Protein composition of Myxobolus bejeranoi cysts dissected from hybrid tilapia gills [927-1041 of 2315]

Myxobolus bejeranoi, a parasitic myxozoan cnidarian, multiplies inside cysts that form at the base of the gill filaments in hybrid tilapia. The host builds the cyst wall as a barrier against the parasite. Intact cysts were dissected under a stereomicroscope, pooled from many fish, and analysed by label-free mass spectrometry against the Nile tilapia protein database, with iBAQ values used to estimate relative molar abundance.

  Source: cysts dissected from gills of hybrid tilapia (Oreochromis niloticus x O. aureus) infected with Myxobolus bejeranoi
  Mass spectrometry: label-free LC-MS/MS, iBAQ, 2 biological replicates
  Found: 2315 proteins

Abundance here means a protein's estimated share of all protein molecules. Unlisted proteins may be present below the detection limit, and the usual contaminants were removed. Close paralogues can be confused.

{"Rank": 927, "Gene or accession": "rad23a", "Protein id": "ENSONIP00000008291.2", "Protein name": "RAD23 homolog A, nuc", "Share (ppm)": 80, "Seen in": "2/2"}
{"Rank": 928, "Gene or accession": "serpinf2b", "Protein id": "ENSONIP00000016528.2", "Protein name": "serpin peptid", "Share (ppm)": 80, "Seen in": "2/2"}
{"Rank": 929, "Gene or accession": "echdc2", "Protein id": "ENSONIP00000054770.1", "Protein name": "enoyl CoA hydrat", "Share (ppm)": 80, "Seen in": "2/2"}
{"Rank": 930, "Gene or accession": "B_TRINITY_DN57470_c0_g1_i2_i1.p1", "Protein id": "B_TRINITY_DN57470_c0_g1_i2_i1.p1", "Protein name": "", "Share (ppm)": 80, "Seen in": "2/2"}
{"Rank": 931, "Gene or accession": "ENSONIP00000077060.1", "Protein id": "ENSONIP00000077060.1", "Protein name": "keratin, type II cytoskeletal 8", "Share (ppm)": 80, "Seen in": "2/2"}
{"Rank": 932, "Gene or accession": "actn2b", "Protein id": "ENSONIP00000076135.1", "Protein name": "actinin, alpha 2b", "Share (ppm)": 80, "Seen in": "2/2"}
{"Rank": 933, "Gene or accession": "srm", "Protein id": "ENSONIP00000042227.1", "Protein name": "spermidine synthase", "Share (ppm)": 80, "Seen in": "2/2"}
{"Rank": 934, "Gene or accession": "ENSONIP00000048686.1", "Protein id": "ENSONIP00000048686.1", "Protein name": "glucosamine-6-phosphate deaminase 2", "Share (ppm)": 80, "Seen in": "2/2"}
{"Rank": 935, "Gene or accession": "ENSONIP00000075548.1", "Protein id": "ENSONIP00000075548.1", "Protein name": "serine/threonine-protein phosphatase P", "Share (ppm)": 79, "Seen in": "2/2"}
{"Rank": 936, "Gene or accession": "C_TRINITY_DN488693_c0_g1_i3_i1.p1", "Protein id": "C_TRINITY_DN488693_c0_g1_i3_i1.p1", "Protein name": "", "Share (ppm)": 79, "Seen in": "2/2"}
{"Rank": 937, "Gene or accession": "vps29", "Protein id": "ENSONIP00000015627.2", "Protein name": "VPS29 retromer compl", "Share (ppm)": 79, "Seen in": "2/2"}
{"Rank": 938, "Gene or accession": "HNRNPUL1", "Protein id": "ENSONIP00000048478.1", "Protein name": "heterogeneous n", "Share (ppm)": 79, "Seen in": "2/2"}
{"Rank": 939, "Gene or accession": "kctd12.2", "Protein id": "ENSONIP00000041482.1", "Protein name": "potassium chann", "Share (ppm)": 79, "Seen in": "2/2"}
{"Rank": 940, "Gene or accession": "psmc6", "Protein id": "ENSONIP00000050584.1", "Protein name": "proteasome 26S sub", "Share (ppm)": 79, "Seen in": "2/2"}
{"Rank": 941, "Gene or accession": "dpysl3", "Protein id": "ENSONIP00000062250.1", "Protein name": "dihydropyrimidin", "Share (ppm)": 79, "Seen in": "2/2"}
{"Rank": 942, "Gene or accession": "hnrnpk", "Protein id": "ENSONIP00000018888.1", "Protein name": "heterogeneous nuc", "Share (ppm)": 79, "Seen in": "2/2"}
{"Rank": 943, "Gene or accession": "hk2", "Protein id": "ENSONIP00000078875.1", "Protein name": "hexokinase-2", "Share (ppm)": 79, "Seen in": "2/2"}
{"Rank": 944, "Gene or accession": "nmi", "Protein id": "ENSONIP00000021950.2", "Protein name": "N-myc and STAT inter", "Share (ppm)": 79, "Seen in": "2/2"}
{"Rank": 945, "Gene or accession": "u2af1", "Protein id": "ENSONIP00000002383.1", "Protein name": "splicing factor U2", "Share (ppm)": 78, "Seen in": "2/2"}
{"Rank": 946, "Gene or accession": "urod", "Protein id": "ENSONIP00000080626.1", "Protein name": "uroporphyrinogen deca", "Share (ppm)": 78, "Seen in": "2/2"}
{"Rank": 947, "Gene or accession": "B_TRINITY_DN57041_c2_g1_i1_i1.p1", "Protein id": "B_TRINITY_DN57041_c2_g1_i1_i1.p1", "Protein name": "", "Share (ppm)": 78, "Seen in": "2/2"}
{"Rank": 948, "Gene or accession": "pdap1a", "Protein id": "ENSONIP00000060589.1", "Protein name": "28 kDa heat- and a", "Share (ppm)": 78, "Seen in": "2/2"}
{"Rank": 949, "Gene or accession": "adssl", "Protein id": "ENSONIP00000030597.1", "Protein name": "adenylosuccinate syn", "Share (ppm)": 78, "Seen in": "2/2"}
{"Rank": 950, "Gene or accession": "A_TRINITY_DN5020_c0_g1_i1_i1.p1", "Protein id": "A_TRINITY_DN5020_c0_g1_i1_i1.p1", "Protein name": "", "Share (ppm)": 78, "Seen in": "2/2"}
{"Rank": 951, "Gene or accession": "ENSONIP00000063407.1", "Protein id": "ENSONIP00000063407.1", "Protein name": "", "Share (ppm)": 78, "Seen in": "2/2"}
{"Rank": 952, "Gene or accession": "C_TRINITY_DN897369_c0_g1_i3_i1.p1", "Protein id": "C_TRINITY_DN897369_c0_g1_i3_i1.p1", "Protein name": "", "Share (ppm)": 77, "Seen in": "2/2"}
{"Rank": 953, "Gene or accession": "sf3b6", "Protein id": "ENSONIP00000081377.1", "Protein name": "splicing factor 3b", "Share (ppm)": 77, "Seen in": "2/2"}
{"Rank": 954, "Gene or accession": "ENSONIP00000010566.1", "Protein id": "ENSONIP00000010566.1", "Protein name": "tapasin", "Share (ppm)": 77, "Seen in": "2/2"}
{"Rank": 955, "Gene or accession": "iqgap1", "Protein id": "ENSONIP00000030320.1", "Protein name": "IQ motif containing", "Share (ppm)": 77, "Seen in": "2/2"}
{"Rank": 956, "Gene or accession": "IMPA1", "Protein id": "ENSONIP00000008013.1", "Protein name": "inositol monophosph", "Share (ppm)": 77, "Seen in": "2/2"}
{"Rank": 957, "Gene or accession": "D_TRINITY_DN5939_c0_g1_i1_i1.p1", "Protein id": "D_TRINITY_DN5939_c0_g1_i1_i1.p1", "Protein name": "", "Share (ppm)": 77, "Seen in": "2/2"}
{"Rank": 958, "Gene or accession": "ruvbl1", "Protein id": "ENSONIP00000023970.1", "Protein name": "RuvB like AAA ATPa", "Share (ppm)": 76, "Seen in": "2/2"}
{"Rank": 959, "Gene or accession": "spint1", "Protein id": "ENSONIP00000015327.2", "Protein name": "serine peptidase in", "Share (ppm)": 76, "Seen in": "2/2"}
{"Rank": 960, "Gene or accession": "ELAVL1", "Protein id": "ENSONIP00000045056.1", "Protein name": "ELAV-like protei", "Share (ppm)": 76, "Seen in": "2/2"}
{"Rank": 961, "Gene or accession": "D_TRINITY_DN600229_c0_g1_i1_i1.p1", "Protein id": "D_TRINITY_DN600229_c0_g1_i1_i1.p1", "Protein name": "", "Share (ppm)": 76, "Seen in": "2/2"}
{"Rank": 962, "Gene or accession": "VAT1", "Protein id": "ENSONIP00000020546.2", "Protein name": "synaptic vesicle me", "Share (ppm)": 76, "Seen in": "2/2"}
{"Rank": 963, "Gene or accession": "ruvbl2", "Protein id": "ENSONIP00000022087.2", "Protein name": "RuvB like AAA ATPa", "Share (ppm)": 76, "Seen in": "2/2"}
{"Rank": 964, "Gene or accession": "lypla2", "Protein id": "ENSONIP00000022367.2", "Protein name": "lysophospholipas", "Share (ppm)": 76, "Seen in": "2/2"}
{"Rank": 965, "Gene or accession": "srsf4", "Protein id": "ENSONIP00000017272.2", "Protein name": "serine/arginine-r", "Share (ppm)": 76, "Seen in": "2/2"}
{"Rank": 966, "Gene or accession": "bhmt", "Protein id": "ENSONIP00000009307.2", "Protein name": "betaine--homocystein", "Share (ppm)": 75, "Seen in": "2/2"}
{"Rank": 967, "Gene or accession": "ENSONIP00000025380.1", "Protein id": "ENSONIP00000025380.1", "Protein name": "serpin family A member 10", "Share (ppm)": 75, "Seen in": "2/2"}
{"Rank": 968, "Gene or accession": "hprt1", "Protein id": "ENSONIP00000022170.2", "Protein name": "hypoxanthine phosp", "Share (ppm)": 75, "Seen in": "2/2"}
{"Rank": 969, "Gene or accession": "ugp2b", "Protein id": "ENSONIP00000001583.2", "Protein name": "UDP-glucose pyrophos", "Share (ppm)": 75, "Seen in": "2/2"}
{"Rank": 970, "Gene or accession": "psmd1", "Protein id": "ENSONIP00000003255.1", "Protein name": "proteasome 26S su", "Share (ppm)": 74, "Seen in": "2/2"}
{"Rank": 971, "Gene or accession": "COX5B", "Protein id": "ENSONIP00000015853.2", "Protein name": "cytochrome c oxidas", "Share (ppm)": 74, "Seen in": "2/2"}
{"Rank": 972, "Gene or accession": "erlin1", "Protein id": "ENSONIP00000039864.1", "Protein name": "erlin-1", "Share (ppm)": 74, "Seen in": "2/2"}
{"Rank": 973, "Gene or accession": "ndufb4", "Protein id": "ENSONIP00000078328.1", "Protein name": "NADH:ubiquinone o", "Share (ppm)": 74, "Seen in": "2/2"}
{"Rank": 974, "Gene or accession": "myom2a", "Protein id": "ENSONIP00000000203.2", "Protein name": "myomesin-2", "Share (ppm)": 74, "Seen in": "2/2"}
{"Rank": 975, "Gene or accession": "ppa1b", "Protein id": "ENSONIP00000023306.1", "Protein name": "inorganic pyrophos", "Share (ppm)": 74, "Seen in": "2/2"}
{"Rank": 976, "Gene or accession": "fermt3b", "Protein id": "ENSONIP00000076127.1", "Protein name": "fermitin family", "Share (ppm)": 74, "Seen in": "2/2"}
{"Rank": 977, "Gene or accession": "clic3", "Protein id": "ENSONIP00000004838.1", "Protein name": "chloride intracell", "Share (ppm)": 74, "Seen in": "2/2"}
{"Rank": 978, "Gene or accession": "si:dkey-87o1.2", "Protein id": "ENSONIP00000027572.1", "Protein name": "si:dkey-8", "Share (ppm)": 74, "Seen in": "2/2"}
{"Rank": 979, "Gene or accession": "copb2", "Protein id": "ENSONIP00000031565.1", "Protein name": "coatomer subunit b", "Share (ppm)": 74, "Seen in": "2/2"}
{"Rank": 980, "Gene or accession": "ENSONIP00000054507.1", "Protein id": "ENSONIP00000054507.1", "Protein name": "complement factor D", "Share (ppm)": 73, "Seen in": "2/2"}
{"Rank": 981, "Gene or accession": "usp14", "Protein id": "ENSONIP00000036755.1", "Protein name": "ubiquitin specifi", "Share (ppm)": 73, "Seen in": "2/2"}
{"Rank": 982, "Gene or accession": "tardbpb", "Protein id": "ENSONIP00000005077.2", "Protein name": "TAR DNA-binding", "Share (ppm)": 73, "Seen in": "2/2"}
{"Rank": 983, "Gene or accession": "cyfip1", "Protein id": "ENSONIP00000058441.1", "Protein name": "cytoplasmic FMR1", "Share (ppm)": 73, "Seen in": "2/2"}
{"Rank": 984, "Gene or accession": "hpgd", "Protein id": "ENSONIP00000008514.1", "Protein name": "15-hydroxyprostagla", "Share (ppm)": 73, "Seen in": "2/2"}
{"Rank": 985, "Gene or accession": "C_TRINITY_DN284000_c0_g1_i1_i1.p1", "Protein id": "C_TRINITY_DN284000_c0_g1_i1_i1.p1", "Protein name": "", "Share (ppm)": 73, "Seen in": "2/2"}
{"Rank": 986, "Gene or accession": "canx", "Protein id": "ENSONIP00000067870.1", "Protein name": "calnexin", "Share (ppm)": 73, "Seen in": "2/2"}
{"Rank": 987, "Gene or accession": "B_TRINITY_DN60800_c0_g1_i2_i1.p1", "Protein id": "B_TRINITY_DN60800_c0_g1_i2_i1.p1", "Protein name": "", "Share (ppm)": 72, "Seen in": "2/2"}
{"Rank": 988, "Gene or accession": "B_TRINITY_DN60386_c0_g2_i2_i1.p1", "Protein id": "B_TRINITY_DN60386_c0_g2_i2_i1.p1", "Protein name": "", "Share (ppm)": 72, "Seen in": "2/2"}
{"Rank": 989, "Gene or accession": "fbl", "Protein id": "ENSONIP00000010128.2", "Protein name": "fibrillarin", "Share (ppm)": 72, "Seen in": "2/2"}
{"Rank": 990, "Gene or accession": "aifm1", "Protein id": "ENSONIP00000027624.1", "Protein name": "apoptosis inducing f", "Share (ppm)": 72, "Seen in": "2/2"}
{"Rank": 991, "Gene or accession": "C8A", "Protein id": "ENSONIP00000023480.2", "Protein name": "complement C8 alpha ch", "Share (ppm)": 72, "Seen in": "2/2"}
{"Rank": 992, "Gene or accession": "ENSONIP00000080318.1", "Protein id": "ENSONIP00000080318.1", "Protein name": "", "Share (ppm)": 72, "Seen in": "2/2"}
{"Rank": 993, "Gene or accession": "ndufb5", "Protein id": "ENSONIP00000002113.1", "Protein name": "NADH:ubiquinone", "Share (ppm)": 72, "Seen in": "2/2"}
{"Rank": 994, "Gene or accession": "cast", "Protein id": "ENSONIP00000034956.1", "Protein name": "calpastatin", "Share (ppm)": 71, "Seen in": "2/2"}
{"Rank": 995, "Gene or accession": "pter", "Protein id": "ENSONIP00000011749.2", "Protein name": "phosphotriesterase", "Share (ppm)": 71, "Seen in": "2/2"}
{"Rank": 996, "Gene or accession": "blvra", "Protein id": "ENSONIP00000007975.2", "Protein name": "biliverdin reductas", "Share (ppm)": 71, "Seen in": "2/2"}
{"Rank": 997, "Gene or accession": "scpep1", "Protein id": "ENSONIP00000064894.1", "Protein name": "serine carboxypeptid", "Share (ppm)": 71, "Seen in": "2/2"}
{"Rank": 998, "Gene or accession": "sugt1", "Protein id": "ENSONIP00000023547.1", "Protein name": "SGT1 homolog, MIS12", "Share (ppm)": 71, "Seen in": "2/2"}
{"Rank": 999, "Gene or accession": "uqcrq", "Protein id": "ENSONIP00000048939.1", "Protein name": "cytochrome b-c1 com", "Share (ppm)": 71, "Seen in": "2/2"}
{"Rank": 1000, "Gene or accession": "copa", "Protein id": "ENSONIP00000046208.1", "Protein name": "coatomer protein co", "Share (ppm)": 71, "Seen in": "2/2"}
{"Rank": 1001, "Gene or accession": "dctn2", "Protein id": "ENSONIP00000065887.1", "Protein name": "dynactin subunit 2", "Share (ppm)": 70, "Seen in": "2/2"}
{"Rank": 1002, "Gene or accession": "ENSONIP00000074065.1", "Protein id": "ENSONIP00000074065.1", "Protein name": "", "Share (ppm)": 70, "Seen in": "2/2"}
{"Rank": 1003, "Gene or accession": "hspa9", "Protein id": "ENSONIP00000046234.1", "Protein name": "heat shock protein f", "Share (ppm)": 70, "Seen in": "2/2"}
{"Rank": 1004, "Gene or accession": "psmd14", "Protein id": "ENSONIP00000041091.1", "Protein name": "proteasome 26S su", "Share (ppm)": 70, "Seen in": "2/2"}
{"Rank": 1005, "Gene or accession": "C_TRINITY_DN515_c0_g1_i1_i1.p1", "Protein id": "C_TRINITY_DN515_c0_g1_i1_i1.p1", "Protein name": "", "Share (ppm)": 70, "Seen in": "2/2"}
{"Rank": 1006, "Gene or accession": "eif3g", "Protein id": "ENSONIP00000001994.2", "Protein name": "eukaryotic translat", "Share (ppm)": 69, "Seen in": "2/2"}
{"Rank": 1007, "Gene or accession": "cdkn2aipnl", "Protein id": "ENSONIP00000021787.2", "Protein name": "CDKN2A inter", "Share (ppm)": 69, "Seen in": "2/2"}
{"Rank": 1008, "Gene or accession": "cycsb", "Protein id": "ENSONIP00000070141.1", "Protein name": "cytochrome c-b", "Share (ppm)": 69, "Seen in": "2/2"}
{"Rank": 1009, "Gene or accession": "cops8", "Protein id": "ENSONIP00000009869.1", "Protein name": "COP9 signalosome su", "Share (ppm)": 69, "Seen in": "2/2"}
{"Rank": 1010, "Gene or accession": "ddx5", "Protein id": "ENSONIP00000031143.1", "Protein name": "probable ATP-dependent", "Share (ppm)": 69, "Seen in": "2/2"}
{"Rank": 1011, "Gene or accession": "txnl1", "Protein id": "ENSONIP00000016000.2", "Protein name": "thioredoxin-like 1", "Share (ppm)": 69, "Seen in": "2/2"}
{"Rank": 1012, "Gene or accession": "zgc:86896", "Protein id": "ENSONIP00000009905.2", "Protein name": "", "Share (ppm)": 69, "Seen in": "2/2"}
{"Rank": 1013, "Gene or accession": "rbp4", "Protein id": "ENSONIP00000020676.1", "Protein name": "retinol binding pro", "Share (ppm)": 69, "Seen in": "2/2"}
{"Rank": 1014, "Gene or accession": "glud1a", "Protein id": "ENSONIP00000008848.1", "Protein name": "glutamate dehydroge", "Share (ppm)": 68, "Seen in": "2/2"}
{"Rank": 1015, "Gene or accession": "pdia4", "Protein id": "ENSONIP00000018127.2", "Protein name": "protein disulfide", "Share (ppm)": 68, "Seen in": "2/2"}
{"Rank": 1016, "Gene or accession": "eif6", "Protein id": "ENSONIP00000023371.2", "Protein name": "eukaryotic translation", "Share (ppm)": 68, "Seen in": "2/2"}
{"Rank": 1017, "Gene or accession": "ENSONIP00000027304.1", "Protein id": "ENSONIP00000027304.1", "Protein name": "ubiquitin-conjugating enzyme E2 L3", "Share (ppm)": 68, "Seen in": "2/2"}
{"Rank": 1018, "Gene or accession": "ADISSP", "Protein id": "ENSONIP00000035318.1", "Protein name": "linkage group 3 C2", "Share (ppm)": 68, "Seen in": "2/2"}
{"Rank": 1019, "Gene or accession": "ENSONIP00000002615.2", "Protein id": "ENSONIP00000002615.2", "Protein name": "beta-galactoside-binding lectin", "Share (ppm)": 68, "Seen in": "1/2"}
{"Rank": 1020, "Gene or accession": "ENSONIP00000021119.2", "Protein id": "ENSONIP00000021119.2", "Protein name": "", "Share (ppm)": 67, "Seen in": "2/2"}
{"Rank": 1021, "Gene or accession": "ewsr1b", "Protein id": "ENSONIP00000062391.1", "Protein name": "EWS RNA-binding p", "Share (ppm)": 67, "Seen in": "2/2"}
{"Rank": 1022, "Gene or accession": "D_TRINITY_DN1333_c0_g1_i2_i1.p1", "Protein id": "D_TRINITY_DN1333_c0_g1_i2_i1.p1", "Protein name": "", "Share (ppm)": 67, "Seen in": "2/2"}
{"Rank": 1023, "Gene or accession": "stard14", "Protein id": "ENSONIP00000003483.2", "Protein name": "START domain-cont", "Share (ppm)": 67, "Seen in": "2/2"}
{"Rank": 1024, "Gene or accession": "B_TRINITY_DN60739_c0_g5_i2_i1.p1", "Protein id": "B_TRINITY_DN60739_c0_g5_i2_i1.p1", "Protein name": "", "Share (ppm)": 67, "Seen in": "2/2"}
{"Rank": 1025, "Gene or accession": "EIF3B", "Protein id": "ENSONIP00000004119.1", "Protein name": "eukaryotic transla", "Share (ppm)": 67, "Seen in": "2/2"}
{"Rank": 1026, "Gene or accession": "gars1", "Protein id": "ENSONIP00000007310.2", "Protein name": "glycyl-tRNA synthet", "Share (ppm)": 67, "Seen in": "2/2"}
{"Rank": 1027, "Gene or accession": "C_TRINITY_DN1355_c0_g1_i1_i1.p1", "Protein id": "C_TRINITY_DN1355_c0_g1_i1_i1.p1", "Protein name": "", "Share (ppm)": 67, "Seen in": "2/2"}
{"Rank": 1028, "Gene or accession": "ENSONIP00000028204.1", "Protein id": "ENSONIP00000028204.1", "Protein name": "leucine-rich alpha-2-glycoprotein", "Share (ppm)": 67, "Seen in": "2/2"}
{"Rank": 1029, "Gene or accession": "ENSONIP00000036912.1", "Protein id": "ENSONIP00000036912.1", "Protein name": "", "Share (ppm)": 67, "Seen in": "1/2"}
{"Rank": 1030, "Gene or accession": "mtap", "Protein id": "ENSONIP00000062108.1", "Protein name": "methylthioadenosine", "Share (ppm)": 66, "Seen in": "2/2"}
{"Rank": 1031, "Gene or accession": "ENSONIP00000052538.1", "Protein id": "ENSONIP00000052538.1", "Protein name": "", "Share (ppm)": 66, "Seen in": "2/2"}
{"Rank": 1032, "Gene or accession": "rab25a", "Protein id": "ENSONIP00000079763.1", "Protein name": "ras-related prot", "Share (ppm)": 66, "Seen in": "2/2"}
{"Rank": 1033, "Gene or accession": "papss2a", "Protein id": "ENSONIP00000046426.1", "Protein name": "bifunctional 3", "Share (ppm)": 66, "Seen in": "2/2"}
{"Rank": 1034, "Gene or accession": "ATP1B1", "Protein id": "ENSONIP00000024332.1", "Protein name": "sodium/potassium-", "Share (ppm)": 66, "Seen in": "2/2"}
{"Rank": 1035, "Gene or accession": "fam162a", "Protein id": "ENSONIP00000007273.2", "Protein name": "family with sequ", "Share (ppm)": 66, "Seen in": "2/2"}
{"Rank": 1036, "Gene or accession": "eif3ha", "Protein id": "ENSONIP00000033619.1", "Protein name": "eukaryotic trans", "Share (ppm)": 66, "Seen in": "2/2"}
{"Rank": 1037, "Gene or accession": "lta4h", "Protein id": "ENSONIP00000030001.1", "Protein name": "leukotriene A-4 h", "Share (ppm)": 66, "Seen in": "2/2"}
{"Rank": 1038, "Gene or accession": "ptbp1a", "Protein id": "ENSONIP00000042028.1", "Protein name": "polypyrimidine t", "Share (ppm)": 65, "Seen in": "2/2"}
{"Rank": 1039, "Gene or accession": "ap1b1", "Protein id": "ENSONIP00000069348.1", "Protein name": "adaptor related pr", "Share (ppm)": 65, "Seen in": "2/2"}
{"Rank": 1040, "Gene or accession": "mpc2b", "Protein id": "ENSONIP00000029110.1", "Protein name": "mitochondrial pyru", "Share (ppm)": 65, "Seen in": "2/2"}
{"Rank": 1041, "Gene or accession": "hnrnph1", "Protein id": "ENSONIP00000022384.1", "Protein name": "heterogeneous nuc", "Share (ppm)": 65, "Seen in": "2/2"}